# EPC2 (Enhancer of polycomb homolog 2), Homo sapiens [Q52LR7]

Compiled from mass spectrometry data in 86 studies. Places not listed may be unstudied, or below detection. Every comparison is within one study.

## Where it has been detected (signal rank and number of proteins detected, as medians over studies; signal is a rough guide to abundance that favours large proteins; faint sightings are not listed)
- D283 Med cells — #2800 of 9600 (1 study)
- KBM-7 cells — #3100 of 7500 (1 study)
- K562 cells — #3600 of 8100 (3 studies, 650 to 4800)
- hESC-derived organoids — #3700 of 7200 (1 study)
- HEK293T cells — #3900 of 7600 (3 studies, 3500 to 4700)
- RC-K8 cells — #4000 of 7800 (1 study)
- OCI-Ly1 cells — #4100 of 7900 (1 study)
- Flp-In T-REx 293 cells — #4300 of 8300 (1 study)
- K029A cells — #4000 of 6600 (1 study)
- medulloblastoma — #4600 of 8200 (1 study)
- CD4+ T cells — #4500 of 7700 (1 study)
- medulloblastoma tumor — #4700 of 8300 (1 study)
- MDA-MB-231 cells — #4100 of 6200 (1 study)
- Mast97 cells — #4900 of 8700 (1 study)
- SH-SY5Y cells — #5200 of 9400 (5 studies, 4500 to 6500)
- MAST109 cells — #5000 of 8700 (1 study)
- MD55A3 cells — #4700 of 7700 (1 study)
- KCNR cells — #5100 of 8700 (1 study)
- HT-29 cells — #4700 of 7500 (1 study)
- MCF7 cells — #5100 of 8600 (1 study)
- TIG-3 cells — #4600 of 6700 (1 study)
- Merkel cell carcinoma xenograft tumor (Homo sapiens with Mus musculus) — #5800 of 11000 (1 study)
- HT-1080 cells — #5200 of 8500 (2 studies, 4900 to 5600)
- HAP1 cells — #4800 of 7100 (2 studies)
- 1321N1 cells — #6000 of 11000 (1 study)
- NALM-6 cells — #5200 of 8100 (1 study)
- induced neurons — #5200 of 7800 (2 studies, 3500 to 6800)
- U2OS cells — #5700 of 9000 (2 studies, 4900 to 6500)
- fibroblasts — #5300 of 7600 (1 study)
- HEK293 cells — #5600 of 8700 (7 studies, 3700 to 6200)
- HCT116 cells — #5700 of 9000 (3 studies, 5700 to 5800)
- A375 cells — #5800 of 9000 (1 study)
- trophectoderm-like cells — #6000 of 8600 (1 study)
- A549 cells (Homo sapiens with Influenza A virus) — #6000 of 8600 (1 study)
- MDA-MB-468 cells — #6700 of 11000 (1 study)
- iPSC-derived cardiomyocytes — #6900 of 11000 (1 study)
- Huh7 cells — #6900 of 11000 (1 study)
- LS180 cells — #7100 of 11000 (1 study)
- prostate cancer cells — #6700 of 9600 (1 study)

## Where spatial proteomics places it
- nucleus — NCI-H1568 cells, NCI-H1975 cells, NCI-H727 cells, HEK293 cells, iNeurons
- high-density nucleosol, including ribosome — HCC827 cells, MCF7 cells, U251 cells

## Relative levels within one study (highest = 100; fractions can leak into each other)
- fractions of neural stem cells: nucleus 100, whole 24, cytosol 15

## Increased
- second-passage xenograft vs primary sample [FACS-purified hCD45+ hCD33+ leukemic blasts from acute myeloid leukemia]: quantified only in Xenograft P2 (n=5)
- interferon gamma vs untreated [cultured human cardiac endothelial cells]: quantified only in Cardiac IFNγ (n=3)
- embryoid body differentiation vs undifferentiated stem cells [embryoid bodies differentiated from human HS980 embryonic stem cells vs human HS980 embryonic stem cells]: 1.7-fold (n=3)
- cPDS vs untreated [human HEK293T cells]: 1.8-fold (n=5)
- MG132 (from 2 h after infection) vs no MG132, in vaccinia virus infection at 12 h [human HFFF-TERT fibroblasts]: 1.5-fold (n=3)
- day 6 vs day 0 of neuronal differentiation [H9 human embryonic stem cells differentiating into induced neurons by NGN2 induction]: 1.4-fold (n=2)
- day 8 vs day 0 of neuronal differentiation [H9 human embryonic stem cells differentiating into induced neurons by NGN2 induction]: 1.3-fold (n=2)
- day 10 vs day 0 of neuronal differentiation [H9 human embryonic stem cells differentiating into induced neurons by NGN2 induction]: 1.3-fold (n=2)
- iPSC 201B7 vs parental dermal fibroblasts [human induced pluripotent stem cells 201B7 vs human dermal fibroblasts HDF1388 in culture]: 2.5-fold (n=3)
- day 3 of neuronal differentiation vs undifferentiated iPSCs [human KOLF2.1J iPSCs differentiated into neurons in culture]: 2.1-fold (n=5)
- day 7 of neuronal differentiation vs undifferentiated iPSCs [human KOLF2.1J iPSCs differentiated into neurons in culture]: 3.5-fold (n=5)
- day 10 of neuronal differentiation vs undifferentiated iPSCs [human KOLF2.1J iPSCs differentiated into neurons in culture]: 1.7-fold (n=5)
- day 7 of differentiation vs day 0 iPSCs [human Ff-I01 iPSCs differentiated into hepatocyte-like cells in 2D culture]: 1.6-fold (n=3)
- day 9 of differentiation vs day 0 iPSCs [human Ff-I01 iPSCs differentiated into hepatocyte-like cells in 2D culture]: 2-fold (n=3)
- activation for 6 h vs unstimulated [human Jurkat T cells]: 2-fold (n=3)
- large cell neuroendocrine carcinoma vs adenocarcinoma [early-stage non-small cell lung cancer tumours]: 1.4-fold (n=10)

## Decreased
- EBV infection (4 days) vs uninfected [primary B cells isolated from human peripheral blood and cultured]: 1.6-fold (n=3)
- EBV infection (7 days) vs uninfected [primary B cells isolated from human peripheral blood and cultured]: 1.6-fold (n=3)
- EBV infection (14 days) vs uninfected [primary B cells isolated from human peripheral blood and cultured]: 1.8-fold (n=3)
- EBV infection (28 days) vs uninfected [primary B cells isolated from human peripheral blood and cultured]: 1.9-fold (n=3)
- 5 µM FRB44 vs untreated [patient-derived GNS166 glioma stem cells cultured as adherent neural stem cell cultures]: 2.1-fold (n=4)
- cysteine-free medium vs complete medium (24 h) [human HEK293T cells]: 1.6-fold (n=4)
- Torin2 (24 h) vs DMSO [human HMC3 microglial cells]: 1.6-fold (n=3)
- Zika virus infection vs mock, in empty-vector control cells [human Huh7.5 hepatoma cells transduced with lentivirus]: quantified only in control mock (n=4)
- dengue virus 2 infection vs mock, in empty-vector control cells [human Huh7.5 hepatoma cells transduced with lentivirus]: quantified only in control mock (n=5)
- day 17 of differentiation vs day 0 [human induced pluripotent stem cells differentiated into keratinocytes in culture]: 2.2-fold (n=5)
- imatinib-resistant ImR vs parental K562, both drug-free [human K562 chronic myeloid leukemia cells and their imatinib-resistant derivative ImR]: 1.6-fold (n=4)
- palbociclib (7 days) vs DMSO, in serum-containing medium [human MDA-MB-231 breast cancer cells]: 2.9-fold (n=2)
- palbociclib (7 days) vs DMSO, serum-free medium for the last 24 h [human MDA-MB-231 breast cancer cells]: 2.1-fold (n=3)
- E14 (1 µM, 18 h) vs DMSO [human MM.1S multiple myeloma cells]: 1.7-fold (n=4)
- RMC-7977 (168 h) vs DMSO [human PANC-1 pancreatic cancer cells]: 1.7-fold (n=3)
- day 8 vs day 0 of neuronal induction, 2D culture [human ReNcell neural stem cells differentiated into neurons]: 1.5-fold (n=2)
- day 18 vs day 0 of neuronal induction, 2D culture [human ReNcell neural stem cells differentiated into neurons]: 1.7-fold (n=2)
- CTCF degradation by IAA (48 h) vs untreated [human SEM B-cell acute lymphoblastic leukemia cells carrying an auxin-inducible degron on CTCF]: 1.3-fold (n=3)
- differentiation for 10 days vs undifferentiated, wild type [human SH-SY5Y neuroblastoma cells]: 2.1-fold (n=3)
- 100 mM ethanol for 48 h vs untreated [human VL-17A cells (HepG2 derivative overexpressing alcohol dehydrogenase and CYP2E1)]: 1.5-fold (n=5)

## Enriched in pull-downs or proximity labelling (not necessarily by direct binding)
- PU.1 ΔQ-BirA vs NLS-BirA [BirA fusion streptavidin pull-downs from human CTV-1 cells]: 5.3-fold (n=3)
- BirA*-GR pull-down vs BirA* alone, both with dexamethasone [BioID streptavidin pull-downs of BirA*-GR from human Flp-In T-REx 293 cells vs streptavidin pull-downs of BirA* control from human Flp-In T-REx 293 cells]: quantified only in GR Dex (n=2)
- base-edited endogenous p53-BirA* fusion vs uncut T2A-BirA* cells (no guide RNA) [streptavidin pull-downs from human HCT116 cells]: 7.4-fold (n=3)
- wild-type HA-N-MYC pull-down vs control pull-down [anti-HA pull-downs from human HEK293 cells]: quantified only in WT N-MYC (n=2)
- P44L HA-N-MYC pull-down vs control pull-down [anti-HA pull-downs from human HEK293 cells]: quantified only in P44L N-MYC (n=2)
- C-terminal BirA-PAX3-FOXO1 proximity labelling vs BirA alone [streptavidin pull-downs of biotinylated proteins from human HEK293T cells]: 2.6-fold (n=4)
- VPS72 antibody IP vs GFP antibody IP [native mononucleosome chromatin immunoprecipitates from human HEK293T cells]: quantified only in VPS72 IP (n=2)
- IRF9-TurboID vs TurboID-GFP, both with IFN-α2 for 120 min [streptavidin pull-downs of biotinylated proteins from human MRC-5/hTERT lung fibroblasts expressing TurboID fusions]: quantified only in IRF9 120 min (n=3)

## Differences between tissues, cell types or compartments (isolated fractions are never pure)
- nucleus vs cytosol, resting cells [Homo sapiens CD4+ T cells]: 8.6-fold higher (n=3)
- nucleus vs whole cell input [human neural stem cells]: 3.8-fold higher (n=4)
- nucleus vs cytosol [human neural stem cells]: 5.6-fold higher (n=4)

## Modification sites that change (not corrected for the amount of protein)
- S538 phosphorylation (Q52LR7): USP7 inhibitor (2 h) vs untreated [human retinal pigment epithelial cells]: 1.4-fold lower (n=3)
- S538 phosphorylation (Q52LR7): USP7 inhibitor (4 h) vs untreated [human retinal pigment epithelial cells]: 1.5-fold lower (n=2)
- S538 phosphorylation (Q52LR7): LB-100 (4 µM, 12 h) vs untreated [human SW-480 colorectal adenocarcinoma cells]: 1.5-fold lower (n=4)
- S754 phosphorylation (Q52LR7): 30 min anti-IgM stimulation vs unstimulated, both with DMSO solvent [human BL-2 Burkitt lymphoma cells]: 1.5-fold lower (n=2)
- S754 phosphorylation (Q52LR7): 10% serum (10 min) vs untreated [human DLD-1 cells]: 48-fold higher (n=4)
- S754 phosphorylation (Q52LR7): 8 days vs 0 min of differentiation [human pluripotent stem cells differentiating into cerebral organoids]: 1.8-fold higher (n=4)
- Y177 phosphorylation (Q52LR7): 10% serum (10 min) vs untreated [human ML-1 cells]: 25-fold lower (n=4)